== Tnrc6a – Trinucleotide repeat containing adaptor 6A in Rattus norvegicus ==

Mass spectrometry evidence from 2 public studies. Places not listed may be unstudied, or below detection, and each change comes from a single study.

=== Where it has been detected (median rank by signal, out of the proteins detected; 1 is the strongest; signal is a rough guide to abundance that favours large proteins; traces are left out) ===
• INS-1E cells | rank 4300 of 10000 (1 study)
• primitive heart tube | rank 3900 of 7100 (1 study)
• heart primordium | rank 3900 of 7200 (1 study)

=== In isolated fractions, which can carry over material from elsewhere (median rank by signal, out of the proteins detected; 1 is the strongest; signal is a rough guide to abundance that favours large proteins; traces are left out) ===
• INS-1E cells, nucleus | rank 2500 of 9300 (1 study)

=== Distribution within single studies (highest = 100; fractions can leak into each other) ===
• fractions of INS-1E cells: nucleus 100, whole 42, membranes 40, cytoplasm 26

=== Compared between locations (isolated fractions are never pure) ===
• Rattus norvegicus INS-1E cells; cytoplasm vs total lysate: 2.2× lower (n=3)
• Rattus norvegicus INS-1E cells; nucleus vs total lysate: 2.3× higher (n=3)